== Mus musculus Entpd6, Ectonucleoside triphosphate diphosphohydrolase 6 ==

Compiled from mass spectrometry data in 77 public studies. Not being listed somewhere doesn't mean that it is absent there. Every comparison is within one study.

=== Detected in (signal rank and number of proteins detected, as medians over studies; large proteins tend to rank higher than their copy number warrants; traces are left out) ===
* full-grown oocytes: rank 640 of 4200 (1 study)
* mini-oocytes: rank 920 of 6000 (1 study)
* germinal vesicle oocytes: rank 930 of 3800 (2 studies, 920 to 940)
* oocytes: rank 1200 of 3600 (4 studies, 480 to 2800)
* cerebrospinal fluid: rank 930 of 2200 (3 studies, 820 to 1900)
* oocytes and preimplantation embryos: rank 1100 of 2600 (1 study)
* metaphase II oocytes: rank 920 of 1600 (1 study)
* 2-cell embryo: rank 910 of 1500 (1 study)
* 8-cell embryo: rank 940 of 1400 (3 studies, 830 to 3200)
* morula: rank 1600 of 3300 (1 study)
* spermatogonia: rank 1900 of 4600 (1 study)
* MII oocytes: rank 2300 of 5200 (2 studies, 2100 to 2400)
* round spermatids: rank 2400 of 5200 (1 study)
* sperm: rank 2100 of 4200 (3 studies, 1800 to 2900)
* late 2-cell embryo: rank 2400 of 5200 (2 studies, 2200 to 2600)
* late 1-cell embryo: rank 2500 of 5200 (2 studies, 2300 to 2800)
* cortical neurons: rank 2900 of 6500 (4 studies, 2400 to 3300)
* microglia: rank 3100 of 7000 (1 study)
* intestinal epithelial cells: rank 3200 of 7300 (1 study)
* hippocampal neurons: rank 3500 of 7300 (2 studies, 3400 to 3600)
* sublingual gland: rank 2500 of 3900 (1 study)
* splenic red pulp macrophages: rank 3400 of 6400 (1 study)
* brain: rank 4100 of 9400 (3 studies, 3600 to 5500)
* immortalized bone marrow-derived macrophages: rank 3100 of 5100 (1 study)
* BV-2 cells: rank 3700 of 7100 (2 studies, 3300 to 4100)
* MIN6 cells: rank 4100 of 8300 (1 study)
* BMA3.1A7 cells: rank 3400 of 5500 (1 study)
* colon: rank 4400 of 8800 (3 studies, 3800 to 5000)
* ovary: rank 4200 of 7900 (1 study)
* testis: rank 4400 of 8500 (4 studies, 2600 to 5200)
* primary neurons: rank 4600 of 9200 (1 study)
* cortex: rank 4000 of 6700 (1 study)
* hypothalamus: rank 4100 of 6700 (4 studies, 4000 to 4200)
* large intestine: rank 4400 of 7300 (1 study)
* hippocampus: rank 4500 of 7500 (4 studies, 3200 to 5000)
* hepatoma cells: rank 5000 of 8600 (1 study)
* IMG microglial cells: rank 4900 of 8100 (1 study)
* thalamus: rank 5200 of 8800 (1 study)
* embryonic stem cells: rank 4400 of 6400 (1 study)
* liver: rank 5400 of 8900 (3 studies, 5200 to 6300)
* dorsal root ganglion: rank 5000 of 7600 (2 studies, 3700 to 6300)
* blood progenitor cells: rank 5300 of 8300 (1 study)
* spinal cord stem cell cultures: rank 5300 of 7700 (1 study)
* kidney: rank 6700 of 11000 (1 study)

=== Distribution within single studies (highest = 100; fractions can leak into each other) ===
* MII oocytes 100, late 2-cell embryo 89, 4-cell embryo 87, late 1-cell embryo 74, down to blastocyst 30
* microglia 100, BV-2 cells 27
* brain 100, liver 62, kidney 53
* fractions of 4T1 cells: motile vesicles 100, 2800 g pellet 15, blebbisomes 15, small extracellular vesicles 14, down to large extracellular vesicles 6

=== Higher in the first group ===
* LPS + IL-4 stimulation vs naive [primary B cells from mouse lymph nodes, activated in culture]: 3.9-fold (n=3)
* activated vs naive [primary B cells from mouse lymph nodes]: quantified only in Activated control (n=3)
* LPS and IL-4 (24 h) vs naive [CD19+ B cells sorted from lymph nodes of adult C57BL/6 mice]: 3.2-fold (n=3)
* anti-CD40 + IL-4 (40 h) vs naive [B cells purified from lymph nodes of adult C57BL/6 mice]: 4.3-fold (n=3)
* anti-IgM (40 h) vs naive [B cells purified from lymph nodes of adult C57BL/6 mice]: 3-fold (n=3)
* anti-IgM + anti-CD40 (40 h) vs naive [B cells purified from lymph nodes of adult C57BL/6 mice]: 3.3-fold (n=3)
* anti-IgM + anti-CD40 + IL-4 (40 h) vs naive [B cells purified from lymph nodes of adult C57BL/6 mice]: 2.9-fold (n=3)
* anti-IgM + IL-4 (40 h) vs naive [B cells purified from lymph nodes of adult C57BL/6 mice]: 3.5-fold (n=3)
* CD3/CD28 activation for 24 h vs non-stimulated, empty vector [primary CD4+ T cells from mice transduced with an empty vector]: 1.7-fold (n=4)
* CD3/CD28 activation for 48 h vs non-stimulated, empty vector [primary CD4+ T cells from mice transduced with an empty vector]: 1.6-fold (n=4)
* CD3/CD28 stimulation for 48 h vs not stimulated, Foxk1 knockout [CD8+ T cells from wild-type mice]: 2.5-fold (n=4)
* wild-type C. rodentium-attached cells (6 dpi) vs uninfected [EpCAM+ colonic epithelial cells sorted from distal colon of C57BL/6 mice]: 1.7-fold (n=3)
* CRM12 C. rodentium-attached cells (6 dpi) vs uninfected [EpCAM+ colonic epithelial cells sorted from distal colon of C57BL/6 mice]: 1.7-fold (n=3)
* CYLD-deficient vs wild-type, day 4 of reprogramming [mouse embryonic fibroblasts and early iPSC colonies during reprogramming with Yamanaka factors]: 2-fold (n=3)
* wild-type Citrobacter rodentium infection vs uninfected [intestinal epithelial cells isolated from the colon of mice]: 1.4-fold (n=2)
* liver-specific Lonp1 knockout vs wild type [liver of mice]: 2.5-fold (n=3)
* hypoxia vs normoxia, wild type [murine T cells]: 1.9-fold (n=4)

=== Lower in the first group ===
* trametinib plus nintedanib (3 days) vs untreated [secreted proteins in concentrated culture supernatant of mouse 9091 pancreatic cancer cells]: 5.8-fold (n=3)
* TLR9 ligand added vs none, in wild-type B cells stimulated with anti-IgM and anti-CD40 [splenic CD23+ B cells from mice, purified and stimulated in vitro]: 1.8-fold (n=4)
* TLR9 ligand added vs none, in Rock1 knockout B cells stimulated with anti-IgM and anti-CD40 [splenic CD23+ B cells from mice, purified and stimulated in vitro]: 2-fold (n=4)
* 4 weeks vs 1 week of age [brain of C57BL/6J mice]: 2.4-fold (n=9)
* SCF (1 h) vs vehicle [ex vivo lumbar dorsal root ganglia of adult male C57BL/6 mice]: 1.4-fold (n=5)
* Tmed6 knockdown vs control [mouse MIN6 pancreatic beta-cells]: 1.6-fold (n=4)
* 4F mini-oocytes (day 21) vs in vivo fully grown oocytes [oocyte-like cells (mini-oocytes) induced in culture from mouse embryonic stem cells vs fully grown oocytes collected from ovaries of mice]: 1.7-fold (n=3)
* morula vs 8-cell embryo [mouse oocytes and preimplantation embryos]: 1.7-fold (n=3)
* BB94 vs DMSO [conditioned medium of cultured pancreatic cancer cells derived from KPCP mouse tumors]: 1.6-fold (n=3)

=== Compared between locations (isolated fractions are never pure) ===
* MoVes vs small EVs [extracellular vesicles from mouse 4T1 breast cancer cells]: 8.2-fold higher (n=3)
* MoVes vs large EVs [extracellular vesicles from mouse 4T1 breast cancer cells]: 14-fold higher (n=3)
* kidney vs brain [Mus musculus]: 1.9-fold lower (n=2)
* liver vs brain [Mus musculus]: 1.6-fold lower (n=2)

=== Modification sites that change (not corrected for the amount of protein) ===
* T45 O-GalNAc glycosylation (Q3U0P5): Galnt3 knockout vs wild type [submandibular gland of six-month-old female mice]: 1.5-fold lower (n=2)